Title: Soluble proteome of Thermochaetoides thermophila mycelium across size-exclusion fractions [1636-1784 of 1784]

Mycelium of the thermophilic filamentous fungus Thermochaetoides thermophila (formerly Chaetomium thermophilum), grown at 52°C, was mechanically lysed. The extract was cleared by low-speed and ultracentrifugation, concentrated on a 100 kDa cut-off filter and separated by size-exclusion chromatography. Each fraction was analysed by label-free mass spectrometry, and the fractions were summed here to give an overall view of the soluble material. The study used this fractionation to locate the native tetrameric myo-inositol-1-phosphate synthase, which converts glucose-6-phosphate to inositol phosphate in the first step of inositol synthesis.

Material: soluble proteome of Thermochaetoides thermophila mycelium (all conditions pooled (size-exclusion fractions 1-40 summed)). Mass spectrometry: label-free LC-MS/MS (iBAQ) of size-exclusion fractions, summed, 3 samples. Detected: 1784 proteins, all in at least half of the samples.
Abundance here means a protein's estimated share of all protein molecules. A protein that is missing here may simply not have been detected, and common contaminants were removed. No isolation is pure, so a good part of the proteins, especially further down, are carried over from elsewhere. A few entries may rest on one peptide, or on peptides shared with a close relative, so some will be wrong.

rank,symbol,protein,amount (ppm),seen in
1636,CTHT_0005770,Protein arginine N-methyltransferase,2.8,3/3
1637,CTHT_0020530,Uncharacterized protein,2.7,2/3
1638,CTHT_0025710,E3 ubiquitin protein ligase,2.7,2/3
1639,CTHT_0050310,histone acetyltransferase,2.7,3/3
1640,CTHT_0034970,non-specific serine/threonine protein kinase,2.7,3/3
1641,CTHT_0005950,Uncharacterized protein,2.7,3/3
1642,CTHT_0031730,Enoyl reductase (ER) domain-containing protein,2.7,3/3
1643,CTHT_0022370,Putative ADP-ribosylation factor,2.7,3/3
1644,CTHT_0023600,Proteophosphoglycan 5,2.6,2/3
1645,CTHT_0056350,Fms interacting protein,2.6,3/3
1646,CTHT_0052810,Vacuolar-sorting protein SNF7,2.6,2/3
1647,CTHT_0004910,INO80 complex subunit B-like conserved region domain-containing protein,2.6,2/3
1648,CTHT_0010690,Serine hydrolase domain-containing protein,2.6,2/3
1649,CTHT_0068870,Chalcone isomerase-like protein,2.6,2/3
1650,CTHT_0011330,tRNA-specific adenosine deaminase-like protein,2.5,2/3
1651,CTHT_0006180,GYF domain-containing protein,2.5,3/3
1652,CTHT_0057150,DNA replication licensing factor MCM4,2.5,3/3
1653,CTHT_0064710,3-ketoacyl-CoA thiolase-like protein,2.5,2/3
1654,CTHT_0062180,Glutaminase-like protein,2.5,2/3
1655,CTHT_0048240,Uncharacterized protein,2.4,2/3
1656,CTHT_0018560,Long-chain-alcohol oxidase,2.4,2/3
1657,CTHT_0012200,Uncharacterized protein,2.4,3/3
1658,CTHT_0035550,DNA-directed RNA polymerase,2.4,3/3
1659,CTHT_0017450,"Translation initiation factor IF-2, mitochondrial",2.3,3/3
1660,CTHT_0054230,Carbohydrate kinase PfkB domain-containing protein,2.3,3/3
1661,CTHT_0071360,Hmp-phosphate kinase (HMP-P kinase)-like protein,2.3,3/3
1662,CTHT_0037990,THO complex subunit 2,2.3,3/3
1663,CTHT_0023760,cAMP-dependent protein kinase,2.3,2/3
1664,CTHT_0038920,"Dynein heavy chain, cytoplasmic",2.3,3/3
1665,CTHT_0054660,Uncharacterized protein,2.2,3/3
1666,NUP57,Nucleoporin NUP57,2.2,2/3
1667,CTHT_0072480,dihydroxy-acid dehydratase,2.2,2/3
1668,CTHT_0070670,Protein kinase domain-containing protein,2.2,3/3
1669,CTHT_0062130,Flavin-containing monooxygenase-like protein,2.2,2/3
1670,NUP170,Nucleoporin NUP170,2.2,3/3
1671,CTHT_0055380,ENTH domain-containing protein,2.2,2/3
1672,CTHT_0006580,HTH myb-type domain-containing protein,2.1,3/3
1673,CTHT_0059200,Chromatin assembly factor 1-like protein,2.1,2/3
1674,CTHT_0027640,TBP-associated factor 6,2.1,2/3
1675,CTHT_0024640,U3 small nucleolar RNA-associated protein 10,2.1,3/3
1676,CTHT_0028060,Adenylate kinase isoenzyme 6 homolog,2.1,2/3
1677,CTHT_0041820,Cyclin-dependent kinase 1,2.1,3/3
1678,CTHT_0013980,DUF8032 domain-containing protein,2.1,2/3
1679,CTHT_0003190,Actin cytoskeleton-regulatory complex protein SLA1,2.1,2/3
1680,CTHT_0044660,BPL/LPL catalytic domain-containing protein,2,2/3
1681,CTHT_0045220,"rRNA methyltransferase 2, mitochondrial",2,2/3
1682,CTHT_0011080,RNA helicase (Ski2)-like protein,2,2/3
1683,CTHT_0054220,Uncharacterized protein,2,2/3
1684,CTHT_0049250,RNA polymerase II subunit A C-terminal domain phosphatase,2,3/3
1685,CTHT_0050630,AP-1 complex subunit mu-1-like protein,2,3/3
1686,CTHT_0008910,Pre-mRNA-splicing factor PRP46,2,2/3
1687,CTHT_0058290,Uncharacterized protein,2,2/3
1688,CTHT_0023040,Tetratricopeptide repeat protein 1,2,3/3
1689,CTHT_0002670,Uncharacterized protein,1.9,2/3
1690,CTHT_0005890,DDB1- and CUL4-associated factor 13,1.9,2/3
1691,CTHT_0041180,Phosphotransferase,1.9,2/3
1692,CTHT_0037280,Uncharacterized protein,1.9,2/3
1693,CTHT_0001860,very-long-chain enoyl-CoA reductase,1.9,2/3
1694,CTHT_0031320,Galactokinase,1.9,3/3
1695,CTHT_0001570,Cinnamyl-alcohol dehydrogenase-like protein,1.8,2/3
1696,CTHT_0065070,ATP-dependent RNA helicase DED1,1.8,2/3
1697,CTHT_0027980,Cholesterol oxidase,1.8,3/3
1698,CTHT_0063670,Coenzyme A synthetase-like protein,1.8,2/3
1699,CTHT_0009750,Vacuolar protein sorting-associated protein 26-like protein,1.8,2/3
1700,CTHT_0025280,Uncharacterized protein,1.8,2/3
1701,CTHT_0060490,Putative vesicle transport V-snare protein,1.8,2/3
1702,CTHT_0066710,Ubiquitin-like domain-containing protein,1.8,3/3
1703,CTHT_0011550,Putative pre-mRNA splicing factor,1.7,2/3
1704,CTHT_0057460,Prohibitin,1.7,2/3
1705,CTHT_0025290,Mitochondrial import inner membrane translocase subunit TIM14,1.7,2/3
1706,CTHT_0071530,Pre-mRNA-splicing factor,1.7,3/3
1707,CTHT_0012240,tRNA(Phe) 7-[(3-amino-3-carboxypropyl)-4-demethylwyosine(37)-N(4)]-methyltransferase,1.7,2/3
1708,CTHT_0044330,Nicotinamide-nucleotide adenylyltransferase,1.7,2/3
1709,CTHT_0063870,U3 small nucleolar RNA-associated protein 15 C-terminal domain-containing protein,1.7,2/3
1710,CTHT_0027610,RNA splicing factor PRP9-like protein,1.7,3/3
1711,CTHT_0051490,Uncharacterized protein,1.7,3/3
1712,CTHT_0004040,Serine-threonine kinase receptor-associated protein,1.6,3/3
1713,CTHT_0029340,Transcription initiation factor IIF subunit alpha-like protein,1.6,3/3
1714,CTHT_0023580,tRNA uridine 5-carboxymethylaminomethyl modification enzyme C-terminal subdomain domain-containing protein,1.6,2/3
1715,CTHT_0049480,FAD/NAD(P)-binding domain-containing protein,1.6,2/3
1716,CTHT_0032910,Ferrochelatase,1.6,3/3
1717,CTHT_0038450,Acid phosphatase-like protein,1.6,2/3
1718,CTHT_0039070,Ras-like protein,1.5,3/3
1719,CTHT_0063680,Putative VAMP-associated protein,1.5,2/3
1720,CTHT_0062430,Trehalase,1.5,3/3
1721,CTHT_0052600,Uncharacterized protein,1.5,3/3
1722,CTHT_0007720,EDC4-like protein pdc1 beta-propeller domain-containing protein,1.5,3/3
1723,CTHT_0025460,Uncharacterized protein,1.5,2/3
1724,CTHT_0009900,ethanolamine kinase,1.5,2/3
1725,CTHT_0063550,Uncharacterized protein,1.5,2/3
1726,CTHT_0059340,Adenylyl-sulfate kinase,1.5,2/3
1727,CTHT_0069200,FAD-binding PCMH-type domain-containing protein,1.5,2/3
1728,CTHT_0060790,RNA polymerase II transcription factor B subunit 3,1.5,2/3
1729,CTHT_0020660,alpha-amylase,1.4,2/3
1730,CTHT_0054110,Uncharacterized protein,1.4,2/3
1731,CTHT_0037850,Tr-type G domain-containing protein,1.4,3/3
1732,CTHT_0027160,Poly(A) polymerase,1.4,2/3
1733,CTHT_0064360,Uncharacterized protein,1.4,2/3
1734,CTHT_0016910,Superkiller protein 3,1.4,3/3
1735,CTHT_0054930,Putative paired amphipathic helix protein,1.4,2/3
1736,CTHT_0059960,Uncharacterized protein,1.3,2/3
1737,CTHT_0023020,mRNA-capping enzyme subunit alpha,1.3,2/3
1738,NOG1,Nucleolar GTP-binding protein 1,1.3,2/3
1739,CTHT_0053240,WD repeat-containing protein,1.3,2/3
1740,CTHT_0028400,Elongation of fatty acids protein,1.3,3/3
1741,CTHT_0039320,Uncharacterized protein,1.3,2/3
1742,CTHT_0039100,UDENN domain-containing protein,1.3,3/3
1743,CTHT_0028960,Vacuolar protein 8,1.2,2/3
1744,CTHT_0036500,Putative aminotransferase class I and II family protein,1.2,3/3
1745,CTHT_0008560,Long-chain fatty acid CoA ligase-like protein,1.2,2/3
1746,CTHT_0061940,"Putative 1,3-beta-glucan protein",1.1,2/3
1747,CTHT_0045090,[acyl-carrier-protein] S-malonyltransferase,1.1,2/3
1748,NIC96,Nucleoporin NIC96,1.1,2/3
1749,CTHT_0068100,carnosine N-methyltransferase,1.1,2/3
1750,CTHT_0050850,Zn(2)-C6 fungal-type domain-containing protein,1.1,2/3
1751,CTHT_0008890,TATA element modulatory factor 1 TATA binding domain-containing protein,1,2/3
1752,CTHT_0058180,Putative mitochondrion protein,0.96,2/3
1753,CTHT_0039210,Hydrolase-like protein,0.96,3/3
1754,CTHT_0072900,Putative ubiquitin-protein,0.94,2/3
1755,CTHT_0043690,Peroxisomal membrane protein PEX14,0.94,2/3
1756,CTHT_0055120,Uncharacterized protein,0.94,2/3
1757,CTHT_0001810,Putative homeostasis protein,0.93,2/3
1758,NUP188,Nucleoporin NUP188,0.91,3/3
1759,CTHT_0023360,RNA binding protein,0.9,3/3
1760,CTHT_0060280,DUF1750-domain-containing protein,0.89,2/3
1761,CTHT_0028810,Signal recognition particle subunit SRP72,0.87,2/3
1762,CTHT_0017290,RNA polymerase II-associated protein RBA50,0.86,2/3
1763,CTHT_0057690,Beta-hexosaminidase,0.85,2/3
1764,CTHT_0057660,Mediator of RNA polymerase II transcription subunit 14,0.8,2/3
1765,CTHT_0038460,Thioredoxin domain-containing protein,0.8,2/3
1766,CTHT_0007280,Actin-related protein,0.73,2/3
1767,CTHT_0051240,Putative hmp1 protein,0.71,2/3
1768,CTHT_0041640,Peptidase M20 dimerisation domain-containing protein,0.7,3/3
1769,CTHT_0028180,Hypercellular protein hypA-like protein,0.7,2/3
1770,CTHT_0073930,Uncharacterized protein,0.7,2/3
1771,CTHT_0028840,Putative FAD binding protein,0.65,2/3
1772,CTHT_0056040,Glycogen debranching enzyme,0.64,2/3
1773,CTHT_0056130,Putative lipid-binding protein,0.61,2/3
1774,CTHT_0054430,RNA helicase,0.59,3/3
1775,CTHT_0014600,Putative cell fusion protein,0.55,3/3
1776,CTHT_0070190,1-acyl-sn-glycerol-3-phosphate acyltransferase,0.55,3/3
1777,ERB1,Ribosome biogenesis protein ERB1,0.54,2/3
1778,CTHT_0026210,TATA-binding protein-associated factor mot1,0.48,2/3
1779,CTHT_0002950,Putative U4/U6 small nuclear ribonucleoprotein,0.48,2/3
1780,CTHT_0053710,Uncharacterized protein,0.42,2/3
1781,cprA,NADPH--cytochrome P450 reductase,0.34,2/3
1782,CTHT_0056760,Putative fkbp12-associated protein,0.29,2/3
1783,CTHT_0055840,Uncharacterized protein,0.21,2/3
1784,CTHT_0024600,Putative bud site selection protein,0.15,2/3